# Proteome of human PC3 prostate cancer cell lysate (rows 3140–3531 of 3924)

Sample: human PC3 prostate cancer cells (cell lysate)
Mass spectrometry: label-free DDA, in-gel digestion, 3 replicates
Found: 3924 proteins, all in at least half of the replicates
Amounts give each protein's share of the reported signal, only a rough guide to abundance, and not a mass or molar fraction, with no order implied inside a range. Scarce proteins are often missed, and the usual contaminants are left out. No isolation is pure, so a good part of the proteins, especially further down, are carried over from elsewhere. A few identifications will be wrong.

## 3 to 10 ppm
ACTBL2
AKAP8L
AKT3
ALDH16A1
ANAPC5
ANKMY2
ANKRD52
APOBEC3F
ARFGAP3
ARHGAP17
ARID1A
ARVCF
ASCC2
ATG5
ATPAF1
B2M
B3GLCT
BAX
BCAR3
BCL2L13
BICD2
C17orf75
C8orf82
CALCOCO2
CASP3
CCNH
CCNT1
CD59
CDK7
CDKN2AIP
CELF1
CEP131
CLASP2
CLEC11A
CLN5
COL18A1
COMMD7
COQ5
CORO1A
CORO7
CSTF2
CUL4A
CWC22
CYP2S1
DBR1
DCTPP1
DDHD2
DHX32
DHX38
DIMT1
DNAJC1
DNAJC16
DNM3
DNPH1
DUSP12
EARS2
EDF1
EGLN1
EIF2S3B
ELMOD2
EPHX2
EVA1B
FAM169A
FAM210B
FASTKD2
FCSK
FERMT3
FGFRL1
FIS1
FKBP1A
FOXRED2
FUCA1
GAMT
GCDH
GDPD1
GGT1
GINS4
GLYR1
GNL2
GPC4
GSTA1
GTF2E1
GTF2F1
GTF2H4
GTPBP10
GUF1
HAX1
HDAC3
HDHD2
HDHD3
HEATR5B
HEXA
HLA-H
HNRNPLL
HPN
HS3ST1
HTATSF1
IFIT1
IFIT5
IMPA2
INTS4
INTS5
ISYNA1
ITPRID2
KDM3B
KIF21A
KIF5C
KLC2
KRI1
L1RE1
LANCL2
LLGL1
LMF2
LOXL2
LPCAT4
LRRC15
LRRC20
LRRC40
MAP3K20
MAVS
MELTF
MET
MGLL
MIDEAS
MINK1
MOCOS
MRPL18
MRPL48
MRPL49
MRPL58
MRPS10
MRPS26
MRPS30
MSMO1
MTHFS
MTIF2
NAAA
NAGLU
NDC80
NDUFA4
NDUFA6
NDUFB11
NDUFC2
NECAP1
NELFCD
NFIC
NFU1
NMT2
NOL9
NQO2
NRAS
NSUN6
NT5C3A
NTPCR
NUCB2
OSGEP
PAF1
PARD3
PARP14
PCSK6
PDXP
PEX11B
PEX16
PEX3
PGLYRP2
PHF8
PITPNC1
PLGRKT
PLSCR1
PLTP
POLRMT
POU2F1
PPIG
PPIP5K2
PREX1
PRKD1
PRMT6
PSMD9
PTPN6
PVR
QRICH1
QRSL1
QTRT2
RAB4A
RAD23A
RB1
RBM22
RFC1
RHOG
RIMOC1
RLIG1
RPRD2
RPS6KA5
RPS6KB1
RRP1B
RRP7A
SAPCD2
SARG
SCLY
SCO2
SCRN3
SDHC
SETD7
SFXN4
SGSH
SH3BGRL
SHBG
SLC25A19
SLC44A4
SMAP1
SMYD2
SNX18
SPATS2
SPATS2L
SPG21
SPOCK1
SQLE
SRPK2
SRRM2
STARD10
STK3
STX12
SYAP1
TAF15
TBC1D5
TBCEL
TBL1X
TCEA1
TDP1
TJP2
TM7SF2
TMEM132A
TMEM41B
TMEM63B
TOM1
TOM1L1
TOR3A
TP53I3
TRAPPC12
TRIM24
TRMT112
TRMT1L
TRMT5
TRMU
TRUB1
TSPAN33
TTC17
TYK2
UBAP2
UBE2E1
UBE2V2
UBE2Z
UBLCP1
VIRMA
VPS37D
VPS50
VWA1
WDR37
WDR4
WIZ
YIF1A
YTHDC1
ZG16B
ZNF217
ZNF598

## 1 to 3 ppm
AAGAB
AARSD1
ACOT8
AFG2A
AK6
AKAP17A
APOOL
APPL2
ARL8A
BCAP29
BID
BMP1
BOD1L1
C5orf22
CALD1
CALU
CCDC22
CEP97
CLSTN3
CMIP
COMMD9
COX5B
DAZAP1
DDX10
DDX3Y
DHRS1
DHX37
ECHDC1
ECM1
EPB41L1
EPS8L2
ETNK1
EXOC8
EXOSC8
FANCI
FAR1
FBLN2
FRYL
FUCA2
GATAD2B
GDPGP1
GGA1
GK
GPC1
GPT2
GSTZ1
HELZ
HID1
HNRNPH2
HSF1
IGSF3
INPP5K
INTS10
IRF2BP2
KIAA0319L
LARP4B
MAEA
MAPK9
MARCKS
MGME1
MOB4
MOSPD2
MTM1
MYEF2
MYO18A
NDUFB8
NEFL
NSMCE3
NUBPL
NUDT1
PCNP
PDAP1
PEX5
PHIP
PLXNA4
PNKP
PRIM1
PRIM2
RAB27B
RABGGTA
RALGAPB
RASSF3
RBM15
RBM5
RCC1L
RIDA
RIOX1
RIOX2
RNASEH2C
SAAL1
SEC14L2
SEPTIN5
SERPINE1
SIAE
SLC25A40
SLC38A10
SMYD5
SNAP23
SNX12
SRC
SRP14
SRR
STX6
STXBP1
TBC1D24
TBC1D4
TCOF1
TDRKH
TFIP11
TMF1
TMPRSS2
TNFAIP2
TOM1L2
TOP3B
TPM4
TRIO
TTC19
TYMS
TYSND1
UBE2D1
UGT8
USP48
USP54
UVSSA
VPS33B
YIPF3
YTHDF3